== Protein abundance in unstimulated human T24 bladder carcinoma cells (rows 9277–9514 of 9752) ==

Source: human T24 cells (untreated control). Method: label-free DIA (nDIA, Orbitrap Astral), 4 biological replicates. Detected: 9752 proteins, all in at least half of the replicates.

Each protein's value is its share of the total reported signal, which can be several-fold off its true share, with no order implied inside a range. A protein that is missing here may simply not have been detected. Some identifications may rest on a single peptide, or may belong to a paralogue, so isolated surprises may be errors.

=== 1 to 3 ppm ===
Gene,Accession,Name
ABCA5,Q8WWZ7,Cholesterol transporter ABCA5
ACBD4,Q8NC06,Acyl-CoA-binding domain-containing protein 4
ACOT2,P49753,"Acyl-coenzyme A thioesterase 2, mitochondrial"
ADAM23,O75077,Disintegrin and metalloproteinase domain-containing protein 23
ADAP2,Q9NPF8,Arf-GAP with dual PH domain-containing protein 2
ADGRL1,O94910,Adhesion G protein-coupled receptor L1
AKAP7,Q9P0M2,A-kinase anchor protein 7 isoform gamma
AKIP1,Q9NQ31,A-kinase-interacting protein 1
AKNA,Q7Z591,Microtubule organization protein AKNA
ALDH3B2,P48448,Aldehyde dehydrogenase family 3 member B2
ANKRD13C,Q8N6S4,Ankyrin repeat domain-containing protein 13C
ANKRD40CL,Q53H64,Putative ANKRD40 C-terminal-like protein
APOL6,Q9BWW8,Apolipoprotein L6
ARL16,Q0P5N6,ADP-ribosylation factor-like protein 16
ATG16L2,Q8NAA4,Protein Atg16l2
ATP10D,Q9P241,Phospholipid-transporting ATPase VD
ATP23,Q9Y6H3,Mitochondrial inner membrane protease ATP23 homolog
B3GNT2,Q9NY97,"N-acetyllactosaminide beta-1,3-N-acetylglucosaminyltransferase 2"
BAHCC1,Q9P281,BAH and coiled-coil domain-containing protein 1
BICRAL,Q6AI39,BRD4-interacting chromatin-remodeling complex-associated protein-like
BNC2,Q6ZN30,Zinc finger protein basonuclin-2
BNIP3L,O60238,BCL2/adenovirus E1B 19 kDa protein-interacting protein 3-like
BRSK2,Q8IWQ3,Serine/threonine-protein kinase BRSK2
C1orf21,Q9H246,Uncharacterized protein C1orf21
C22orf39,Q6P5X5,Synaptic plasticity regulator PANTS
C5orf63,A6NC05,Glutaredoxin-like protein C5orf63
C6orf136,Q5SQH8,Uncharacterized protein C6orf136
CACNA2D3,Q8IZS8,Voltage-dependent calcium channel subunit alpha-2/delta-3
CBX7,O95931,Chromobox protein homolog 7
CCNE1,P24864,G1/S-specific cyclin-E1
CCSER2,Q9H7U1,Serine-rich coiled-coil domain-containing protein 2
CDC14A,Q9UNH5,Dual specificity protein phosphatase CDC14A
CDH5,P33151,Cadherin-5
CDT1,Q9H211,DNA replication factor Cdt1
CEP162,Q5TB80,Centrosomal protein of 162 kDa
CFAP418,Q96NL8,Cilia- and flagella-associated protein 418
CHPT1,Q8WUD6,Cholinephosphotransferase 1
CHST10,O43529,Carbohydrate sulfotransferase 10
CITED2,Q99967,Cbp/p300-interacting transactivator 2
CNKSR1,Q969H4,Connector enhancer of kinase suppressor of ras 1
COL3A1,P02461,Collagen alpha-1(III) chain
CTC1,Q2NKJ3,CST complex subunit CTC1
DENND1B,Q6P3S1,DENN domain-containing protein 1B
DNAJC18,Q9H819,DnaJ homolog subfamily C member 18
DNAJC6,O75061,Auxilin
DUSP4,Q13115,Dual specificity protein phosphatase 4
EEF2KMT,Q96G04,Protein-lysine N-methyltransferase EEF2KMT
ELOVL6,Q9H5J4,Very long chain fatty acid elongase 6
ENC1,O14682,Ectoderm-neural cortex protein 1
EPB41L4B,Q9H329,Band 4.1-like protein 4B
FAAP24,Q9BTP7,Fanconi anemia core complex-associated protein 24
FAM117A,Q9C073,Protein FAM117A
FAM199X,Q6PEV8,Protein FAM199X
FAM219A,Q8IW50,Protein FAM219A
FAM219B,Q5XKK7,Protein FAM219B
FAM43A,Q8N2R8,Protein FAM43A
FANCM,Q8IYD8,Fanconi anemia group M protein
FICD,Q9BVA6,Protein adenylyltransferase FICD
FOXN3,O00409,Forkhead box protein N3
FUZ,Q9BT04,Protein fuzzy homolog
GK5,Q6ZS86,Glycerol kinase 5
H2BC26,Q8N257,Histone H2B type 3-B
HDAC10,Q969S8,Polyamine deacetylase HDAC10
HERC6,Q8IVU3,Probable E3 ubiquitin-protein ligase HERC6
HOXA13,P31271,Homeobox protein Hox-A13
HOXB8,P17481,Homeobox protein Hox-B8
HOXD4,P09016,Homeobox protein Hox-D4
HRH1,P35367,Histamine H1 receptor
HROB,Q8N3J3,Homologous recombination OB-fold protein
HTD2,P86397,"Hydroxyacyl-thioester dehydratase type 2, mitochondrial"
ICAM5,Q9UMF0,Intercellular adhesion molecule 5
ICOSLG,O75144,ICOS ligand
IL13RA1,P78552,Interleukin-13 receptor subunit alpha-1
IMMP2L,Q96T52,Mitochondrial inner membrane protease subunit 2
INPP5J,Q15735,"Phosphatidylinositol 4,5-bisphosphate 5-phosphatase A"
INSYN2B,A6NMK8,Protein INSYN2B
INVS,Q9Y283,Inversin
IP6K2,Q9UHH9,Inositol hexakisphosphate kinase 2
IRF7,Q92985,Interferon regulatory factor 7
ITGB3BP,Q13352,Centromere protein R
KIAA0232,Q92628,Uncharacterized protein KIAA0232
KLF10,Q13118,Krueppel-like factor 10
KLHL24,Q6TFL4,Kelch-like protein 24
KRT33A,O76009,"Keratin, type I cuticular Ha3-I"
LCA5,Q86VQ0,Lebercilin
LCOR,Q96JN0,Ligand-dependent corepressor
LMBRD1,Q9NUN5,Lysosomal cobalamin transport escort protein LMBD1
LUM,P51884,Lumican
LZTS3,O60299,Leucine zipper putative tumor suppressor 3
MAGEB2,O15479,Melanoma-associated antigen B2
MAP9,Q49MG5,Microtubule-associated protein 9
MATN2,O00339,Matrilin-2
MEGF8,Q7Z7M0,Multiple epidermal growth factor-like domains protein 8
METTL18,O95568,Histidine protein methyltransferase 1 homolog
MFAP3,P55082,Microfibril-associated glycoprotein 3
MFSD11,O43934,UNC93-like protein MFSD11
MIDN,Q504T8,Midnolin
MIEF2,Q96C03,Mitochondrial dynamics protein MID49
MLLT3,P42568,Protein AF-9
MT2A,P02795,Metallothionein-2
MTRF1L,Q9UGC7,"Peptide chain release factor 1-like, mitochondrial"
MTRFR,Q9H3J6,Mitochondrial translation release factor in rescue
MXD3,Q9BW11,Max dimerization protein 3
MYNN,Q9NPC7,Myoneurin
MYZAP,P0CAP1,Myocardial zonula adherens protein
NEMP2,A6NFY4,Nuclear envelope integral membrane protein 2
NETO2,Q8NC67,Neuropilin and tolloid-like protein 2
NFE2L1,Q14494,Endoplasmic reticulum membrane sensor NFE2L1
NFE2L3,Q9Y4A8,Nuclear factor erythroid 2-related factor 3
NIPA2,Q8N8Q9,Magnesium transporter NIPA2
NLGN2,Q8NFZ4,Neuroligin-2
NLK,Q9UBE8,Serine/threonine-protein kinase NLK
NPHP4,O75161,Nephrocystin-4
NPTX2,P47972,Neuronal pentraxin-2
ODC1,P11926,Ornithine decarboxylase
OGG1,O15527,N-glycosylase/DNA lyase
PADI3,Q9ULW8,Protein-arginine deiminase type-3
PARP3,Q9Y6F1,Protein mono-ADP-ribosyltransferase PARP3
PCBP4,P57723,Poly(rC)-binding protein 4
PCDHGB2,Q9Y5G2,Protocadherin gamma-B2
PCED1B,Q96HM7,PC-esterase domain-containing protein 1B
PCNX1,Q96RV3,Pecanex-like protein 1
PDP2,Q9P2J9,"[Pyruvate dehydrogenase [acetyl-transferring]]-phosphatase 2, mitochondrial"
PHOSPHO2,Q8TCD6,Pyridoxal phosphate phosphatase PHOSPHO2
PRKX,P51817,cAMP-dependent protein kinase catalytic subunit PRKX
PTK6,Q13882,Protein-tyrosine kinase 6
PYROXD2,Q8N2H3,Pyridine nucleotide-disulfide oxidoreductase domain-containing protein 2
RAD52,P43351,DNA repair protein RAD52 homolog
RCAN1,P53805,Calcipressin-1
REEP2,Q9BRK0,Receptor expression-enhancing protein 2
REV1,Q9UBZ9,DNA repair protein REV1
RIMKLB,Q9ULI2,Beta-citrylglutamate synthase B
RNF111,Q6ZNA4,E3 ubiquitin-protein ligase Arkadia
RNF139,Q8WU17,E3 ubiquitin-protein ligase RNF139
RNF216,Q9NWF9,E3 ubiquitin-protein ligase RNF216
RNF6,Q9Y252,E3 ubiquitin-protein ligase RNF6
RNF8,O76064,E3 ubiquitin-protein ligase RNF8
RNFT2,Q96EX2,E3 ubiquitin-protein ligase RNFT2
RPS6KA6,Q9UK32,Ribosomal protein S6 kinase alpha-6
RYK,P34925,Tyrosine-protein kinase RYK
S1PR5,Q9H228,Sphingosine 1-phosphate receptor 5
SALL2,Q9Y467,Sal-like protein 2
SCML1,Q9UN30,Sex comb on midleg-like protein 1
SDC3,O75056,Syndecan-3
SDHAF1,A6NFY7,"Succinate dehydrogenase assembly factor 1, mitochondrial"
SDHAF3,Q9NRP4,"Succinate dehydrogenase assembly factor 3, mitochondrial"
SEMA4F,O95754,Semaphorin-4F
SERINC2,Q96SA4,Serine incorporator 2
SETDB2,Q96T68,Histone-lysine N-methyltransferase SETDB2
SFI1,A8K8P3,Protein SFI1 homolog
SFMBT1,Q9UHJ3,Scm-like with four MBT domains protein 1
SFT2D1,Q8WV19,Vesicle transport protein SFT2A
SGMS2,Q8NHU3,Phosphatidylcholine:ceramide cholinephosphotransferase 2
SLC10A3,P09131,P3 protein
SLC10A7,Q0GE19,Sodium/bile acid cotransporter 7
SLC25A37,Q9NYZ2,Mitoferrin-1
SLC25A39,Q9BZJ4,Mitochondrial glutathione transporter SLC25A39
SLC25A48,Q6ZT89,Solute carrier family 25 member 48
SLC35A5,Q9BS91,UDP-sugar transporter protein SLC35A5
SLC45A4,Q5BKX6,Solute carrier family 45 member 4
SLC47A2,Q86VL8,Multidrug and toxin extrusion protein 2
SLC4A8,Q2Y0W8,Electroneutral sodium bicarbonate exchanger 1
SLITRK6,Q9H5Y7,SLIT and NTRK-like protein 6
SMAGP,Q0VAQ4,Small cell adhesion glycoprotein
SNCB,Q16143,Beta-synuclein
SOX12,O15370,Transcription factor SOX-12
SPRED2,Q7Z698,"Sprouty-related, EVH1 domain-containing protein 2"
SPRY1,O43609,Protein sprouty homolog 1
SSR2,P43308,Translocon-associated protein subunit beta
STX11,O75558,Syntaxin-11
SUSD6,Q92537,Sushi domain-containing protein 6
TAF11,Q15544,Transcription initiation factor TFIID subunit 11
TCEAL8,Q8IYN2,Transcription elongation factor A protein-like 8
TCHP,Q9BT92,Trichoplein keratin filament-binding protein
TESK1,Q15569,Dual specificity testis-specific protein kinase 1
THUMPD2,Q9BTF0,U6 snRNA (guanine-N(2))-methyltransferase THUMPD2
TICAM1,Q8IUC6,TIR domain-containing adapter molecule 1
TLR4,O00206,Toll-like receptor 4
TMEM267,Q0VDI3,Transmembrane protein 267
TMEM35B,Q8NCS4,Transmembrane protein 35B
TMEM51,Q9NW97,Transmembrane protein 51
TMTC2,Q8N394,Protein O-mannosyl-transferase TMTC2
TNFRSF10D,Q9UBN6,Tumor necrosis factor receptor superfamily member 10D
TP53INP2,Q8IXH6,Tumor protein p53-inducible nuclear protein 2
TPGS2,Q68CL5,Tubulin polyglutamylase complex subunit 2
TRAK2,O60296,Trafficking kinesin-binding protein 2
TRIM39,Q9HCM9,E3 ubiquitin-protein ligase TRIM39
TRIM8,Q9BZR9,E3 ubiquitin-protein ligase TRIM8
TRMT2B,Q96GJ1,tRNA (uracil-5-)-methyltransferase homolog B
TRMT44,Q8IYL2,Probable tRNA (uracil-O(2)-)-methyltransferase
TSNARE1,Q96NA8,t-SNARE domain-containing protein 1
TSPAN5,P62079,Tetraspanin-5
TTLL1,O95922,Polyglutamylase complex subunit TTLL1
TUBG2,Q9NRH3,Tubulin gamma-2 chain
TYRO3,Q06418,Tyrosine-protein kinase receptor TYRO3
UGT1A6,P19224,UDP-glucuronosyltransferase 1A6
UHMK1,Q8TAS1,Serine/threonine-protein kinase Kist
USP45,Q70EL2,Ubiquitin carboxyl-terminal hydrolase 45
VEGFC,P49767,Vascular endothelial growth factor C
VSIR,Q9H7M9,V-type immunoglobulin domain-containing suppressor of T-cell activation
WDR53,Q7Z5U6,WD repeat-containing protein 53
WSB1,Q9Y6I7,WD repeat and SOCS box-containing protein 1
WSB2,Q9NYS7,WD repeat and SOCS box-containing protein 2
WSCD1,Q658N2,Sialate:O-sulfotransferase 1
WWC1,Q8IX03,Protein KIBRA
ZBTB49,Q6ZSB9,Zinc finger and BTB domain-containing protein 49
ZBTB5,O15062,Zinc finger and BTB domain-containing protein 5
ZC3H12A,Q5D1E8,Endoribonuclease ZC3H12A
ZCCHC14,Q8WYQ9,Zinc finger CCHC domain-containing protein 14
ZDHHC4,Q9NPG8,Palmitoyltransferase ZDHHC4
ZFTA,C9JLR9,Zinc finger translocation-associated protein
ZMYM5,Q9UJ78,Zinc finger MYM-type protein 5
ZNF14,P17017,Zinc finger protein 14
ZNF202,O95125,Zinc finger protein 202
ZNF3,P17036,Zinc finger protein 3
ZNF302,Q9NR11,Zinc finger protein 302
ZNF317,Q96PQ6,Zinc finger protein 317
ZNF324,O75467,Zinc finger protein 324A
ZNF347,Q96SE7,Zinc finger protein 347
ZNF354A,O60765,Zinc finger protein 354A
ZNF410,Q86VK4,Zinc finger protein 410
ZNF417,Q8TAU3,Zinc finger protein 417
ZNF460,Q14592,Zinc finger protein 460
ZNF503,Q96F45,Zinc finger protein 503
ZNF584,Q8IVC4,Zinc finger protein 584
ZNF595,Q8IYB9,Zinc finger protein 595
ZNF623,O75123,Zinc finger protein 623
ZNF652,Q9Y2D9,Zinc finger protein 652
ZNF669,Q96BR6,Zinc finger protein 669
ZNF689,Q96CS4,Zinc finger protein 689
ZNF7,P17097,Zinc finger protein 7
ZNF780A,O75290,Zinc finger protein 780A
ZNF85,Q03923,Zinc finger protein 85
ZNF888,P0CJ79,Zinc finger protein 888
ZNG1B,Q8IUF1,Zinc-regulated GTPase metalloprotein activator 1B
ZSCAN31,Q96LW9,Zinc finger and SCAN domain-containing protein 31
ZSWIM9,Q86XI8,Uncharacterized protein ZSWIM9
ZXDC,Q2QGD7,Zinc finger protein ZXDC